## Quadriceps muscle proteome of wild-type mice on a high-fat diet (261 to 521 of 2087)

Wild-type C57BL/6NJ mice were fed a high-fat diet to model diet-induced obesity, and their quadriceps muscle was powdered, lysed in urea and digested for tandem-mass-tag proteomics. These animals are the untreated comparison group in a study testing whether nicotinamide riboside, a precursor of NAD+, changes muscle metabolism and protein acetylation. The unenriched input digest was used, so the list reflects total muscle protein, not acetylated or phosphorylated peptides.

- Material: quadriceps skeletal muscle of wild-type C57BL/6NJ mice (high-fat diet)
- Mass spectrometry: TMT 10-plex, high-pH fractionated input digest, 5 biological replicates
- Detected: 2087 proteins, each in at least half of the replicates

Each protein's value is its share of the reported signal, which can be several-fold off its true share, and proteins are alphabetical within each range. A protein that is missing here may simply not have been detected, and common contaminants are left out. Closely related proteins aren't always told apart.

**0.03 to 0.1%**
Aars1 (Alanine--tRNA ligase, cytoplasmic); Acot13 (Acyl-coenzyme A thioesterase 13); Actbl2 (Beta-actin-like protein 2); Actn1 (Alpha actinin 1a); Actr1b (Beta-centractin); Actr2 (Actin-related protein 2); Acyp2 (Acylphosphatase-2); Adh5 (Alcohol dehydrogenase class-3); Ahcy (Adenosylhomocysteinase); Ahsg (Alpha-2-HS-glycoprotein); Akr1b10 (Aldo-keto reductase family 1, member B10 (aldose reductase)); Aldh4a1 (Delta-1-pyrroline-5-carboxylate dehydrogenase, mitochondrial); Anxa11 (Annexin A11); Anxa2 (Annexin A2).
Anxa5 (Annexin A5); Arhgdia (Rho GDP-dissociation inhibitor 1); Asrgl1 (Isoaspartyl peptidase/L-asparaginase); Atad1 (Outer mitochondrial transmembrane helix translocase); Atl2 (Atlastin-2); Atox1 (Copper transport protein ATOX1); Atp5f1e (ATP synthase F(1) complex subunit epsilon, mitochondrial); Atp5pf (ATP synthase peripheral stalk subunit F6, mitochondrial); Auh (Methylglutaconyl-CoA hydratase, mitochondrial); Bcat2 (Branched-chain-amino-acid aminotransferase, mitochondrial); Beta-s (Beta-globin); Bgn (Biglycan); C3 (Complement C3); Cacna1s (Voltage-dependent L-type calcium channel subunit alpha-1S).
Calr (Calreticulin); Cap2 (Adenylyl cyclase-associated protein 2); Capn1 (Calpain-1 catalytic subunit); Capza2 (F-actin-capping protein subunit alpha-2); Casq2 (Calsequestrin-2); Cavin4 (Caveolae-associated protein 4); Cbr1 (Carbonyl reductase [NADPH] 1); Cct2 (T-complex protein 1 subunit beta); Cct3 (T-complex protein 1 subunit gamma); Cct6a (T-complex protein 1 subunit zeta); Cct7 (T-complex protein 1 subunit eta); Cct8 (T-complex protein 1 subunit theta); Cd36 (Platelet glycoprotein 4); Cfl1 (Cofilin-1).
Clip1 (CAP-Gly domain-containing linker protein 1); Cltc (Clathrin heavy chain 1); Clybl (Citramalyl-CoA lyase, mitochondrial); Col1a1 (Collagen alpha-1(I) chain); Col1a2 (Collagen alpha-2(I) chain); Col6a6 (Collagen alpha-6(VI) chain); Cops2 (COP9 signalosome complex subunit 2); Coq9 (Ubiquinone biosynthesis protein COQ9, mitochondrial); Cse1l (Exportin-2); Cyb5r1 (NADH-cytochrome b5 reductase 1); Cyc1 (Cytochrome c1, heme protein, mitochondrial); Dbi (Acyl-CoA-binding protein); Dbt (Lipoamide acyltransferase component of branched-chain alpha-keto acid dehydrogenase complex, mitochondrial); Dctn2 (Dynactin subunit 2).
Dhrs4 (Dehydrogenase/reductase SDR family member 4); Dlst (Dihydrolipoyllysine-residue succinyltransferase component of 2-oxoglutarate dehydrogenase complex, mitochondrial); Dnaja2 (DnaJ homolog subfamily A member 2); Dnm1l (Dynamin-1-like protein); Ech1 (Delta(3,5)-Delta(2,4)-dienoyl-CoA isomerase, mitochondrial); Eci2 (Enoyl-CoA delta isomerase 2); Ecpas (Proteasome adapter and scaffold protein ECM29); Eef1a1 (Elongation factor 1-alpha 1); Ehd2 (EH domain-containing protein 2); Eif4a2 (Eukaryotic initiation factor 4A-II); Eif4g1 (Eukaryotic translation initiation factor 4 gamma 1); Elob (Elongin-B); Ephx2 (Bifunctional epoxide hydrolase 2); Esd (S-formylglutathione hydrolase).
Fech (Ferrochelatase); Fga (Fibrinogen alpha chain); Fhl3 (Four and a half LIM domains protein 3); Fkbp3 (Peptidyl-prolyl cis-trans isomerase FKBP3); Flna (Filamin, alpha); Fmod (Fibromodulin); Gars1 (Glycine--tRNA ligase); Gbe1 (1,4-alpha-glucan-branching enzyme); Glud1 (Glutamate dehydrogenase 1, mitochondrial); Gmpr (GMP reductase 1); Gps1 (COP9 signalosome complex subunit 1); Grhpr (Glyoxylate reductase/hydroxypyruvate reductase); Gstm2 (Glutathione S-transferase Mu 2); Gyg (Glycogenin).
H1-0 (Histone H1.0); H1-2 (Histone H1.2); H1-4 (Histone H1.4); Hdhd2 (Haloacid dehalogenase-like hydrolase domain-containing protein 2); Hhatl (Protein-cysteine N-palmitoyltransferase HHAT-like protein); Hibadh (3-hydroxyisobutyrate dehydrogenase, mitochondrial); Hmgb1 (High mobility group protein B1); Hnrnpd (Heterogeneous nuclear ribonucleoprotein D0); Hnrnpk (Heterogeneous nuclear ribonucleoprotein K); Hp (Haptoglobin); Hsd17b10 (17beta-hydroxysteroid dehydrogenase type 10/short chain L-3-hydroxyacyl-CoA dehydrogenase); Hsp90b1 (Endoplasmin); Hspb1 (Heat shock protein beta-1); Hspe1 (10 kDa heat shock protein, mitochondrial).
Idh1 (Isocitrate dehydrogenase [NADP] cytoplasmic); Ighm (Immunoglobulin heavy constant mu); Ivd (Isovaleryl-CoA dehydrogenase, mitochondrial); Jph1 (Junctophilin-1); Jph2 (Junctophilin-2); Jsrp1 (Junctional sarcoplasmic reticulum protein 1); Kng1 (Kininogen-1); Lamb1 (Laminin subunit beta-1); Lamb2 (Laminin subunit beta-2); Lap3 (Cytosol aminopeptidase); Letm1 (Mitochondrial proton/calcium exchanger protein); Lgals1 (Galectin-1); Lmcd1 (LIM and cysteine-rich domains protein 1); Lta4h (Leukotriene A-4 hydrolase).
Lypla1 (Acyl-protein thioesterase 1); Macrod1 (ADP-ribose glycohydrolase MACROD1); Macroh2a1 (Core histone macro-H2A.1); Map4 (Microtubule-associated protein); Mccc2 (Methylcrotonoyl-CoA carboxylase beta chain, mitochondrial); Mpi (Mannose-6-phosphate isomerase); Mpst (3-mercaptopyruvate sulfurtransferase); Mtatp8 (ATP synthase F(0) complex subunit 8); Mug1 (Murinoglobulin-1); Myh13 (Myosin, heavy polypeptide 13, skeletal muscle); Myo1c (Unconventional myosin-Ic); Myom1 (Myomesin-1); Myom3 (Myomesin-3); Myoz2 (Myozenin-2).
Myoz3 (Myozenin-3); Mypn (Myopalladin); Nampt (Nicotinamide phosphoribosyltransferase); Nap1l4 (Nap1l4 protein); Ndufa13 (NADH dehydrogenase [ubiquinone] 1 alpha subcomplex subunit 13); Ndufa2 (NADH dehydrogenase [ubiquinone] 1 alpha subcomplex subunit 2); Ndufa5 (NADH dehydrogenase [ubiquinone] 1 alpha subcomplex subunit 5); Ndufa6 (NADH dehydrogenase [ubiquinone] 1 alpha subcomplex subunit 6); Ndufa7 (NADH dehydrogenase [ubiquinone] 1 alpha subcomplex subunit 7); Ndufab1 (Acyl carrier protein); Ndufb10 (NADH dehydrogenase [ubiquinone] 1 beta subcomplex subunit 10); Ndufb5 (NADH dehydrogenase [ubiquinone] 1 beta subcomplex subunit 5, mitochondrial); Ndufb9 (NADH dehydrogenase [ubiquinone] 1 beta subcomplex subunit 9); Ndufs2 (NADH dehydrogenase [ubiquinone] iron-sulfur protein 2, mitochondrial).
Ndufs3 (NADH dehydrogenase [ubiquinone] iron-sulfur protein 3, mitochondrial); Ndufs4 (NADH dehydrogenase [ubiquinone] iron-sulfur protein 4, mitochondrial); Ndufs5 (NADH dehydrogenase [ubiquinone] iron-sulfur protein 5); Ndufs7 (NADH dehydrogenase [ubiquinone] iron-sulfur protein 7, mitochondrial); Ndufv2 (NADH dehydrogenase [ubiquinone] flavoprotein 2, mitochondrial); Nid1 (Nidogen-1); Nit2 (Omega-amidase NIT2); Nt5c3a (Cytosolic 5'-nucleotidase 3A); Oat (Ornithine aminotransferase, mitochondrial); Obscn (Obscurin); Ogn (Mimecan); Ola1 (Obg-like ATPase 1); Oplah (5-oxoprolinase); Paics (Bifunctional phosphoribosylaminoimidazole carboxylase/phosphoribosylaminoimidazole succinocarboxamide synthetase).
Pbxip1 (Pre-B-cell leukemia transcription factor-interacting protein 1); Pcmt1 (Protein-L-isoaspartate O-methyltransferase); Pcx (Pyruvate carboxylase); Pdia6 (Protein disulfide-isomerase A6); Pdk4 ([Pyruvate dehydrogenase (acetyl-transferring)] kinase isozyme 4, mitochondrial); Pdlim5 (PDZ and LIM domain protein 5); Pdp1 ([Pyruvate dehydrogenase [acetyl-transferring]]-phosphatase 1, mitochondrial); Pdpr (Pyruvate dehydrogenase phosphatase regulatory subunit, mitochondrial); Pfn1 (Profilin-1); Pfn2 (Profilin-2); Phkg1 (Phosphorylase b kinase gamma catalytic chain, skeletal muscle/heart isoform); Phpt1 (14 kDa phosphohistidine phosphatase); Pitpna (Phosphatidylinositol transfer protein alpha isoform); Ppa1 (Inorganic pyrophosphatase).
Ppa2 (Inorganic pyrophosphatase 2, mitochondrial); Prdx3 (Thioredoxin-dependent peroxide reductase, mitochondrial); Prep (Prolyl endopeptidase); Prkaa2 (5'-AMP-activated protein kinase catalytic subunit alpha-2); Prkar2a (Protein kinase, cAMP dependent regulatory, type II alpha); Prps1l3 (Phosphoribosyl pyrophosphate synthetase 1-like 3); Prr33 (Proline-rich protein 33); Psma2 (Proteasome subunit alpha type-2); Psma6 (Proteasome subunit alpha type-6); Psma7 (Proteasome subunit alpha type-7); Psmc1 (26S proteasome regulatory subunit 4); Psmc2 (26S proteasome regulatory subunit 7); Psmc3 (26S proteasome regulatory subunit 6A); Psmc5 (26S proteasome regulatory subunit 8).
Psmc6 (26S proteasome regulatory subunit 10B); Psmd1 (26S proteasome non-ATPase regulatory subunit 1); Psmd11 (26S proteasome non-ATPase regulatory subunit 11); Psmd2 (26S proteasome non-ATPase regulatory subunit 2); Qdpr (Dihydropteridine reductase); Rab10 (Ras-related protein Rab-10); Rac1 (Ras-related C3 botulinum toxin substrate 1); Rack1 (Small ribosomal subunit protein RACK1); Rdx (Radixin); Rnh1 (Ribonuclease inhibitor); Rpl12 (Large ribosomal subunit protein uL11); Rpl14 (Large ribosomal subunit protein eL14); Rpl23 (Large ribosomal subunit protein uL14); Rpl24 (Large ribosomal subunit protein eL24).
Rpl26 (Large ribosomal subunit protein uL24); Rpl30 (Large ribosomal subunit protein eL30); Rpl37 (Large ribosomal subunit protein eL37); Rpl38 (Large ribosomal subunit protein eL38); Rpl3l (Large ribosomal subunit protein uL3-like); Rpl5 (Large ribosomal subunit protein uL18); Rpl6 (Large ribosomal subunit protein eL6); Rpl7 (Large ribosomal subunit protein uL30); Rpl7a (Large ribosomal subunit protein eL8); Rpl8 (Large ribosomal subunit protein uL2); Rplp0 (Large ribosomal subunit protein uL10); Rpn1 (Dolichyl-diphosphooligosaccharide--protein glycosyltransferase subunit 1); Rps11 (Small ribosomal subunit protein uS17); Rps12 (40S ribosomal protein S12).
Rps13 (40S ribosomal protein S13); Rps16 (Small ribosomal subunit protein uS9); Rps19 (Small ribosomal subunit protein eS19); Rps2 (Small ribosomal subunit protein uS5); Rps3a (Small ribosomal subunit protein eS1); Rps4x (Small ribosomal subunit protein eS4); Rps6 (Small ribosomal subunit protein eS6); Rps7 (Small ribosomal subunit protein eS7); Rps9 (Small ribosomal subunit protein uS4); Rpsa (Small ribosomal subunit protein uS2); Samm50 (Sorting and assembly machinery component 50 homolog); Sar1b (Small COPII coat GTPase SAR1B); Scp2 (Sterol carrier protein 2); Scrn3 (Secernin-3).
Serpina3k (Serine protease inhibitor A3K); Sh3bgr (SH3 domain-binding glutamic acid-rich protein); Slc25a20 (Mitochondrial carnitine/acylcarnitine carrier protein); Smpx (Small muscular protein); Smtnl2 (Smoothelin-like protein 2); Snta1 (Alpha-1-syntrophin); Sod1 (Superoxide dismutase [Cu-Zn]); Spna2 (Spectrin alpha chain, non-erythrocytic 1); Spr (Sepiapterin reductase); Stac3 (SH3 and cysteine-rich domain-containing protein 3); Suclg2 (Succinate--CoA ligase [GDP-forming] subunit beta, mitochondrial); Synpo2l (Synaptopodin 2-like protein); Thbs4 (Thrombospondin-4); Tigar (Fructose-2,6-bisphosphatase TIGAR).
Tkt (Transketolase); Tln1 (Talin-1); Tln2 (Talin-2); Tmod1 (Tropomodulin-1); Tmod4 (Tropomodulin-4); Tpm4 (Tropomyosin alpha-4 chain); Tppp3 (Tubulin polymerization-promoting protein family member 3); Tpt1 (Translationally-controlled tumor protein); Ttn (Titin); Ttr (Transthyretin); Tuba4a (Tubulin alpha chain); Txnrd1 (Thioredoxin reductase 1, cytoplasmic); Ube2n (Ubiquitin-conjugating enzyme E2 N); Uqcrq (Cytochrome b-c1 complex subunit 8).
Usp15 (Ubiquitin carboxyl-terminal hydrolase 15); Usp5 (Ubiquitin carboxyl-terminal hydrolase 5); Vapa (Vesicle-associated membrane protein-associated protein A); Vapb (Vesicle-associated membrane protein-associated protein B); Vwa5a (von Willebrand factor A domain-containing protein 5A); Vwa8 (von Willebrand factor A domain-containing protein 8); Wdr1 (WD repeat-containing protein 1); Yars1 (Tyrosine--tRNA ligase, cytoplasmic); Ywhag (14-3-3 protein gamma).